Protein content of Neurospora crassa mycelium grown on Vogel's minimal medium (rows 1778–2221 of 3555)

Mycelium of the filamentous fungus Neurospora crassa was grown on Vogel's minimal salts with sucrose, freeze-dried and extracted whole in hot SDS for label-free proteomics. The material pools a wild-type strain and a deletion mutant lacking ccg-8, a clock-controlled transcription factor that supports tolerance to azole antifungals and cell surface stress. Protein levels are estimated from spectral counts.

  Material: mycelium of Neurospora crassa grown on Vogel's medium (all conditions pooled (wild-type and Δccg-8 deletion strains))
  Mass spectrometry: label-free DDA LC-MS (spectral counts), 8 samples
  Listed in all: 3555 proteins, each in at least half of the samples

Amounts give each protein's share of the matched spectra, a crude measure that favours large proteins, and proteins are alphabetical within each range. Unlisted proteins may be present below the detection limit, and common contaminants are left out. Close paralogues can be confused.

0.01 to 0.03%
  aab-1, CCAAT-binding transcription factor subunit AAB-1
  AIM41, Altered inheritance of mitochondria protein 41
  alg-11, GDP-Man:Man(3)GlcNAc(2)-PP-Dol alpha-1,2-mannosyltransferase
  alg-2, Alpha-1,3/1,6-mannosyltransferase alg-2
  aln-1, Allantoinase
  ard-1, L-arabinitol 4-dehydrogenase
  asf-1, Histone chaperone asf-1
  Asm-1, Cell pattern formation-associated protein asm-1
  B18D24.40, Periodic tryptophan protein 2 homolog
  B23G1.100, Arylacetonitrilase
  bfr2, Protein bfr2
  camk-3, Calcium/calmodulin-dependent protein kinase
  ccg-9, Clock-controlled protein 9
  chit-1, Chitinase-1
  cia30, Complex I intermediate-associated protein 30, mitochondrial
  cmd-1, Calmodulin
  cnb-1, Calcineurin subunit B
  cox-4, Cytochrome c oxidase subunit 4, mitochondrial
  csn-5, COP9 signalosome complex subunit 5
  dapB, Probable dipeptidyl-aminopeptidase B
  dbp-3, ATP-dependent RNA helicase dbp-3
  drh-16, ATP-dependent RNA helicase rok1
  dus-3, tRNA-dihydrouridine(47) synthase [NAD(P)(+)]
  eat-5, Cytochrome c oxidase subunit 13, mitochondrial
  efr-3, Protein efr-3
  erg-3, Delta(14)-sterol reductase
  exr-1, 5'-3' exoribonuclease 2
  fwd-1, F-box/WD-40 domain-containing protein 1
  gal-7, Galactose-1-phosphate uridylyltransferase
  gcs-1, Glutamate--cysteine ligase
  gh16-1, Mixed-linked glucanase
  gpe-1, tRNA N6-adenosine threonylcarbamoyltransferase
  gpit-1, GPI transamidase component GPI16
  gst-3, Glutathione S-transferase
  hda-3, histone deacetylase
  hpo, Heterochromatin protein 1
  hse1, Class E vacuolar protein-sorting machinery protein hse1
  hsf-2, HSF-type DNA-binding domain-containing protein
  jip5, WD repeat-containing protein jip5
  leu-5, Leucine--tRNA ligase, mitochondrial
  LSM4, U6 snRNA-associated Sm-like protein LSm4
  met-6, Folylpolyglutamate synthase
  mrpl15, Large ribosomal subunit protein mL57
  mrpl19, Large ribosomal subunit protein uL11m
  mrpl20, Large ribosomal subunit protein mL58
  mrpl23, Large ribosomal subunit protein uL13m
  mrpl37, Large ribosomal subunit protein mL54
  mrpl4, Large ribosomal subunit protein uL29m
  mrps8, Small ribosomal subunit protein uS8m
  msp-41, Pre-mRNA-splicing factor syf1
  mtp-2, Mitochondrial fission 1 protein
  NCU00057, Ubiquinol cytochrome-c reductase assembly protein Cbp3
  NCU00065, tRNA-dihydrouridine(16/17) synthase
  NCU00072, Uncharacterized protein
  NCU00080, DUF1295 domain-containing protein
  NCU00129, AMP-binding domain-containing protein
  NCU00154, Xaa-Pro aminopeptidase
  NCU00168, 1-acyl-sn-glycerol-3-phosphate acyltransferase
  NCU00210, Nuclear cap-binding protein subunit 2
  NCU00242, V-SNARE
  NCU00265, Uncharacterized protein
  NCU00299, Peroxisomal D3,D2-enoyl-CoA isomerase
  NCU00369, Dephospho-CoA kinase
  NCU00379, Guanine nucleotide-exchange factor SEC12
  NCU00395, mRNA processing protein
  NCU00408, C2H2-type domain-containing protein
  NCU00435, SNF7 family protein
  NCU00456, Uncharacterized protein
  NCU00480, ubiquitinyl hydrolase 1
  NCU00536, Homoserine O-acetyltransferase
  NCU00553, Rho GTPase activator
  NCU00565, Lipoyl synthase, mitochondrial
  NCU00566, Synaptobrevin
  NCU00584, Thioesterase domain-containing protein
  NCU00598, Thioredoxin
  NCU00602, precorrin-2 dehydrogenase
  NCU00715, Betaine aldehyde dehydrogenase
  NCU00868, N-acetyltransferase domain-containing protein
  NCU00918, SPRY domain-containing protein
  NCU00995, Uncharacterized protein
  NCU01013, Delta-aminolevulinic acid dehydratase
  NCU01061, Dienelactone hydrolase
  NCU01119, Terpene cyclase/mutase family member
  NCU01163, GAF domain nucleotide-binding protein
  NCU01235, Splicing factor 3a subunit 3
  NCU01283, Uncharacterized protein
  NCU01304, Mitochondrial mRNA processing protein PET127
  NCU01340, HD domain-containing protein
  NCU01361, Sec39 domain-containing protein
  NCU01367, Small nucleolar ribonucleoprotein complex subunit
  NCU01378, Acetoacetyl-CoA synthase
  NCU01399, Short chain dehydrogenase/reductase family protein
  NCU01436, Questionable protein
  NCU01469, Translation initiation factor IF-3
  NCU01510, Meiotically up-regulated 190 protein
  NCU01515, DNA-directed RNA polymerase II polypeptide
  NCU01633, Hexose transporter HXT13
  NCU01647, GTP-binding protein ypt4
  NCU01655, ER membrane protein complex subunit 7 beta-sandwich domain-containing protein
  NCU01695, RNA binding protein Nrd1
  NCU01849, Extracellular dioxygenase
  NCU01905, Sorbitol dehydrogenase
  NCU01938, Transcription factor RfeG
  NCU02025, Nup53p-like protein
  NCU02107, AMP-binding enzyme
  NCU02113, Ubiquitin carrier protein UBC2
  NCU02116, Metallo-beta-lactamase
  NCU02152, RRM domain-containing protein
  NCU02156, DsDNA-binding protein PDCD5
  NCU02191, N-acetylgalactosaminide beta-1,3-galactosyltransferase
  NCU02232, DNA primase
  NCU02236, Uncharacterized protein
  NCU02293, Cytochrome c oxidase subunit 6B-like protein new16
  NCU02336, Capsule associated protein
  NCU02353, Ubiquitin thioesterase OTU
  NCU02395, uroporphyrinogen-III synthase
  NCU02453, RPEL repeat protein
  NCU02490, DnaJ domain-containing protein
  NCU02494, Uncharacterized protein
  NCU02538, Coatomer subunit zeta
  NCU02570, WD domain-containing protein
  NCU02595, DUF1687-domain-containing protein
  NCU02602, DUF1909-domain-containing protein
  NCU02623, Mitochondrial hypoxia responsive domain-containing protein
  NCU02644, DUF8032 domain-containing protein
  NCU02687, Activator 1 41 kDa subunit
  NCU02705, F1F0 ATP synthase assembly protein Atp10
  NCU02734, Citrate lyase beta subunit
  NCU02765, RNA binding protein
  NCU02895, MutT/nudix family protein
  NCU03018, Small nucleolar ribonucleoprotein complex subunit
  NCU03028, Deubiquitination-protection protein dph1
  NCU03051, WD domain-containing protein
  NCU03083, Uncharacterized protein
  NCU03101, DUF1750-domain-containing protein
  NCU03135, COX assembly mitochondrial protein
  NCU03173, HAD superfamily hydrolase
  NCU03362, Steroid alpha reductase
  NCU03435, RRM domain-containing protein
  NCU03438, Actin-related protein 2/3 complex subunit 5
  NCU03538, Deoxyribonuclease tatD
  NCU03602, PLC-like phosphodiesterase
  NCU03605, Amidohydrolase
  NCU03661, GTPase-activating protein GYP7
  NCU03756, Aromatic amino acid aminotransferase 1
  NCU03793, HypA protein
  NCU03800, Endosomal cargo receptor
  NCU03855, General negative regulator of transcription subunit
  NCU03880, choline-phosphate cytidylyltransferase
  NCU03892, RSC complex subunit Rsc9
  NCU03905, BZIP domain-containing protein
  NCU03921, Mitochondrial chaperone bcs1
  NCU03956, Plus3 domain-containing protein
  NCU03989, Mitochondrial thiamine pyrophosphate carrier 1
  NCU03995, Oligosaccharyl transferase subunit
  NCU04114, Cytochrome c oxidase subunit 7, mitochondrial
  NCU04213, Progesterone binding protein
  NCU04314, STF2-like protein
  NCU04470, 5'-deoxynucleotidase
  NCU04513, Ubiquitin conjugating enzyme Ubc14
  NCU04643, Peptide-N4-(N-acetyl-beta-glucosaminyl)asparagine amidase A
  NCU04713, CHY-type domain-containing protein
  NCU04721, Neutral ceramidase
  NCU04761, Beta-lactamase-type transpeptidase fold domain containing protein
  NCU04771, Fructosyl-amino acid oxidase
  NCU04777, PrnX protein
  NCU04843, Uncharacterized protein
  NCU05076, Uncharacterized protein
  NCU05079, MFS peptide transporter
  NCU05219, Uncharacterized protein
  NCU05220, ATP synthase subunit F
  NCU05235, Ribosome biogenesis protein RLP24
  NCU05293, Ribosomal RNA-processing protein 8
  NCU05309, Cut9 interacting protein Scn1
  NCU05343, R3H domain-containing protein
  NCU05345, Zearalenone lactonase
  NCU05452, Splicing factor 3b
  NCU05499, homogentisate 1,2-dioxygenase
  NCU05512, Copper resistance protein Crd2
  NCU05685, MYB DNA-binding domain-containing protein
  NCU05752, Indoleamine 2,3-dioxygenase
  NCU05797, U5 snRNP complex subunit
  NCU05802, ATP-dependent RNA helicase A
  NCU05882, Cellulase
  NCU05971, Xaa-Pro aminopeptidase
  NCU06017, Thiosulfate sulfurtransferase
  NCU06039, WD repeat protein
  NCU06043, GPR/FUN34 family protein
  NCU06090, SURF6-domain-containing protein
  NCU06145, RING-6
  NCU06192, Vacuolar protein sorting-associated protein 45
  NCU06220, Uncharacterized protein
  NCU06268, Probable vacuolar protein sorting-associated protein 16 homolog
  NCU06310, Exopolyphosphatase
  NCU06333, Translocation protein SEC62
  NCU06354, Small nuclear ribonucleoprotein E
  NCU06364, GDSL lipase/acylhydrolase
  NCU06402, C-4 methylsterol oxidase, variant
  NCU06484, AAA+ ATPase domain-containing protein
  NCU06500, Cell division control protein 25
  NCU06576, Uncharacterized protein
  NCU06649, Nuclear pore complex protein Nup85
  NCU06697, Sphingomyelin phosphodiesterase
  NCU06780, tRNA (Uracil-5-)-methyltransferase
  NCU06844, Uncharacterized protein
  NCU06856, Ubiquitin fusion degradation protein
  NCU06921, mRNA splicing factor
  NCU06922, Endosomal cargo receptor
  NCU06989, Senescence domain-containing protein
  NCU06998, Scavenger mRNA decapping enzyme
  NCU07021, Peptide chain release factor 3
  NCU07023, LAlv9 family protein
  NCU07060, RING-type E3 ubiquitin transferase
  NCU07126, N-acetyltransferase domain-containing protein
  NCU07174, SGF29 C-terminal domain-containing protein
  NCU07191, Uncharacterized protein
  NCU07402, Pyridoxal reductase
  NCU07422, 6-phosphogluconate dehydrogenase C-terminal domain-like protein
  NCU07453, Peptidase C15, pyroglutamyl peptidase I-like protein
  NCU07655, Nucleoporin NUP49/NSP49
  NCU07657, DNA mismatch repair protein HSM3 N-terminal domain-containing protein
  NCU07672, CUE domain-containing protein
  NCU07685, Uncharacterized protein
  NCU07725, Chorismate mutase
  NCU07855, FAR1 domain-containing protein
  NCU07865, THO complex subunit Tho1
  NCU07895, N-acetyltransferase domain-containing protein
  NCU07931, Glyoxylate reductase
  NCU07958, 2,4-dienoyl-CoA reductase [(3E)-enoyl-CoA-producing]
  NCU07997, Uncharacterized protein
  NCU08018, Fumarylacetoacetate hydrolase
  NCU08034, Small nuclear ribonucleoprotein U
  NCU08040, NEDD8-activating enzyme E1 regulatory subunit
  NCU08051, Transferase family protein
  NCU08070, NAD(P)H-hydrate epimerase
  NCU08095, Uncharacterized protein
  NCU08110, Vacuolar transporter chaperone 4
  NCU08130, Uncharacterized protein
  NCU08137, 37S ribosomal protein YMR-31, mitochondrial
  NCU08194, ferric-chelate reductase (NADPH)
  NCU08224, Uncharacterized protein
  NCU08312, Sec1 family superfamily protein
  NCU08319, Developmental regulator flbA, variant
  NCU08359, Cytidine deaminase
  NCU08427, Activator 1 subunit 3
  NCU08595, Ribosome production factor 2 homolog
  NCU08768, Enoyl reductase (ER) domain-containing protein
  NCU08847, BTB domain-containing protein
  NCU08922, Uncharacterized protein
  NCU08962, M protein, serotype 2.1
  NCU08999, BHLH domain-containing protein
  NCU09056, Nucleoporin NUP37
  NCU09143, ATP synthase subunit e, mitochondrial
  NCU09216, Dolichyl-diphosphooligosaccharide--protein glycosyltransferase subunit OST2
  NCU09267, Copper radical oxidase
  NCU09378, DNA-directed RNA polymerase II polypeptide
  NCU09403, NmrA family protein
  NCU09409, Arylesterase/monooxygenase
  NCU09432, SNARE-dependent exocytosis protein
  NCU09546, Translation initiation factor eIF4E3
  NCU09553, 3-hydroxybutyryl CoA dehydrogenase
  NCU09699, Histone acetyltransferase Spt10
  NCU09705, GAL10
  NCU09803, Thioredoxin
  NCU09878, DUF3844 domain-containing protein
  NCU09892, proline--tRNA ligase
  NCU09976, Rhamnogalacturonan acetylesterase
  NCU11146, Aminotransferase
  NCU11323, Uncharacterized protein
  NCU16397, Nuclear polyadenylated RNA-binding protein Nab2
  NCU16496, NUDIX family hydrolase
  NCU16541, Myb-like domain-containing protein
  NCU16652, Filamentation protein
  NCU16779, Ribosome biogenesis protein Urb1
  NCU16844, Cytochrome b-c1 complex subunit 10, mitochondrial
  nde-3, NAD(P)H dehydrogenase 3
  ndh-2, NADH-ubiquinone oxidoreductase chain 2
  nog-2, Nucleolar GTP-binding protein 2
  nop-12, Nucleolar protein 12
  nop-16, Nucleolar protein 16
  nop7, Pescadillo homolog
  npc-1, Nascent polypeptide-associated complex subunit alpha
  npl4, Nuclear protein localization protein 4
  nuo11.5, NADH:ubiquinone oxidoreductase 11.5kD subunit
  nuo9.5, NADH-ubiquinone oxidoreductase 9.5 kDa subunit
  oar1, 3-oxoacyl-[acyl-carrier-protein]-reductase
  Pad-1, RNA splicing factor Pad-1
  pcn, Proliferating cell nuclear antigen
  pkac-1, cAMP-dependent protein kinase type 3
  ppi-1, Peptidyl-prolyl cis-trans isomerase-like 1
  ppt-1, Serine/threonine-protein phosphatase
  prk-10, Protein kinase SNF1
  prk-11, EKC/KEOPS complex subunit BUD32
  pro-1, Pyrroline-5-carboxylate reductase
  prp-28, Pre-mRNA-splicing ATP-dependent RNA helicase prp-28
  pzl-1, Serine/threonine-protein phosphatase
  ras-2, Protein ras-2
  rbg-52, Ribosome biogenesis protein nsa2
  ro-6, Cytoplasmic dynein 1 intermediate chain 2
  spe-2, adenosylmethionine decarboxylase
  stu-1, Protein stu-1
  tca-11, Succinate dehydrogenase cytochrome b560 subunit
  tim10, Mitochondrial import inner membrane translocase subunit tim10
  tim54, Mitochondrial import inner membrane translocase subunit tim54
  tim9, Mitochondrial import inner membrane translocase subunit tim9
  vad-2, VAD-2, variant
  vma-6, V-type proton ATPase subunit d
  vts1, RNA-binding protein VTS1

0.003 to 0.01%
  9G6.310, Probable protein transport protein Sec61 subunit gamma
  alv-1, 5-aminolevulinate synthase, mitochondrial
  ccg-13, BYS1 domain-containing protein
  cen-c, Centromere protein C
  cia84, Complex I intermediate-associated protein 84, mitochondrial
  cse-1, Neuronal calcium sensor 1
  csn-1, COP9 signalosome complex subunit 1
  cyt-21, Small ribosomal subunit protein bS16m
  ddi-1, DNA damage-inducible protein 1
  drh-11, ATP-dependent RNA helicase drs1
  fae-1, Feruloyl esterase B
  gh47-1, alpha-1,2-Mannosidase
  gh47-6, alpha-1,2-Mannosidase
  ham-10, C2 domain-containing protein
  hH2Az, Histone H2A.Z
  img1, Large ribosomal subunit protein bL19m
  mrp17, Small ribosomal subunit protein bS6m
  mrpl25, Large ribosomal subunit protein mL59
  mrpl27, Large ribosomal subunit protein mL41
  mrpl28, Large ribosomal subunit protein mL40
  NCU00166, Isochorismatase domain-containing protein 2A
  NCU00332, Uncharacterized protein
  NCU00335, Pre-mRNA-splicing factor cwc15
  NCU00346, cholestenol Delta-isomerase
  NCU00469, Alpha-tubulin suppressor protein Aats1
  NCU00505, Small nuclear ribonucleoprotein Sm D1
  NCU00617, Phosducin family protein
  NCU00706, 60S ribosomal protein L44
  NCU00722, Amidohydrolase
  NCU00789, DUF221 domain-containing protein
  NCU01275, Oxidoreductase
  NCU01276, N-acetyltransferase 5
  NCU01278, Centromere/kinetochore protein zw10
  NCU01585, Ubiquitin-like domain-containing protein
  NCU01728, 6-phosphofructo-2-kinase
  NCU01784, Pseudouridylate synthase 3
  NCU01928, UBX domain-containing protein
  NCU01989, Outer spore wall protein RRT8
  NCU02007, Iron-sulfur cluster biosynthesis protein Isd11
  NCU02335, Short chain dehydrogenase
  NCU02351, Chitin synthase regulator 3
  NCU02358, Protein SDS23
  NCU02543, Aspartate aminotransferase
  NCU02588, Nuclear movement protein nudC
  NCU02604, Uncharacterized protein
  NCU02729, Transducin family protein
  NCU03159, Ribosomal RNA-processing protein 43
  NCU03315, RNA polymerase-associated protein LEO1
  NCU03319, COPII-coated vesicle protein SurF4/Erv29
  NCU03485, Signal recognition particle sec65 subunit
  NCU03517, Ski8
  NCU03610, NEDD8-conjugating enzyme UBC12
  NCU03634, ABM domain-containing protein
  NCU03752, EBP domain-containing protein
  NCU03768, asparaginase
  NCU03925, Toxin biosynthesis protein
  NCU04073, General negative regulator of transcription subunit 4
  NCU04101, WD domain-containing protein
  NCU04270, Btz domain-containing protein
  NCU04503, Ribosome biogenesis protein Ssf2
  NCU04637, BAR adaptor protein RVS167
  NCU04644, DUF1279 domain-containing protein
  NCU04845, Phytanoyl-CoA dioxygenase
  NCU04943, Protein transport protein BOS1
  NCU05165, Pyridoxamine phosphate oxidase
  NCU06131, Tip elongation aberrant protein 3
  NCU06212, Trafficking protein particle complex subunit 6B
  NCU06261, uracil phosphoribosyltransferase
  NCU06290, Thiaminase-2/PQQC domain-containing protein
  NCU06366, Vacuolar calcium ion transporter
  NCU06430, Capsule-associated protein CAP1
  NCU06569, AP-3 adaptor complex subunit beta
  NCU06694, Elongation of fatty acids protein
  NCU06821, CRO1 protein
  NCU06912, Ecp2 effector protein domain-containing protein
  NCU06959, PWI domain-containing protein
  NCU06960, Enoyl-CoA hydratase/carnithine racemase
  NCU06999, VASt domain-containing protein
  NCU07166, DNA-directed RNA polymerase subunit
  NCU07286, Membrane-associated progesterone receptor component 1
  NCU07299, Splicing factor 3a subunit 2
  NCU07688, Rho GTPase activator Rga, variant
  NCU07988, ATPase family AAA domain-containing protein 1
  NCU08011, Aminotransferase
  NCU08026, 3' exoribonuclease
  NCU08167, Aerobactin siderophore biosynthesis protein iucB
  NCU08300, Uncharacterized protein
  NCU08362, Chromo domain-containing protein
  NCU08840, Chromatin remodeling complex subunit
  NCU08859, Glc8 protein
  NCU08943, 3-oxoacyl-(Acyl-carrier-protein) reductase
  NCU08993, HEAT repeat containing protein
  NCU09079, Meiotically up-regulated 72 protein
  NCU09101, Acetyl-coenzyme A transporter 1
  NCU09104, Myosin class II heavy chain
  NCU09121, Vacuolar sorting protein
  NCU09169, NmrA family transcriptional regulator
  NCU09227, Kelch repeat-containing protein
  NCU09257, OPA3-domain-containing protein
  NCU09474, Acetyltransferase
  NCU09519, 2,5-diketo-D-gluconic acid reductase A
  NCU09708, PDCD2 C terminal domain-containing protein
  NCU09748, Transcription initiation factor IIA subunit 2
  NCU09819, Peptidyl-prolyl cis-trans isomerase-like 1
  NCU09843, WD repeat containing protein 57
  NCU09886, Mesaconyl-C4 CoA hydratase
  NCU09930, Folic acid synthesis protein
  NCU10270, E3 ubiquitin-protein ligase CHIP
  NCU10467, Replication factor C subunit 4
  NCU10477, Ubiquitin-conjugating enzyme E2
  NCU10789, Ubiquitin-protein ligase Sel1/Ubx2
  NCU11258, NADH dehydrogenase [ubiquinone] 1 beta subcomplex subunit 9
  NCU11287, AB hydrolase-1 domain-containing protein
  NCU11325, Alcohol dehydrogenase
  NCU16888, RanBD1 domain-containing protein
  NCU17058, FF domain-containing protein
  ndh-3, NADH-ubiquinone oxidoreductase chain 3
  nmp-1/nmp-2, Nuclear distribution protein nudF-2
  nuo-10.5, NADH-ubiquinone oxidoreductase 10.5 kDa subunit
  nuo10.4, NADH:ubiquinone oxidoreductase 10.4kD subunit
  paa-3, Protein cft1
  pacc-1, pH-response transcription factor pacc-1
  pex7, Peroxin-7
  rho-4, Rho1
  rib-4, GTP cyclohydrolase II
  rib-5, Riboflavin synthase
  rpa-2, Replication protein A-2
  sec5, Exocyst complex component SEC5
  sip-5, Protein sip-5
  stk-30, Protein kinase
  stk-5, Serine/threonine-protein kinase hal4
  sws2, Small ribosomal subunit protein uS13m
  tma-22, Translation machinery-associated protein 22
  trp-4, Anthranilate phosphoribosyltransferase
  ubr1, E3 ubiquitin-protein ligase
  utp25, U3 small nucleolar RNA-associated protein 25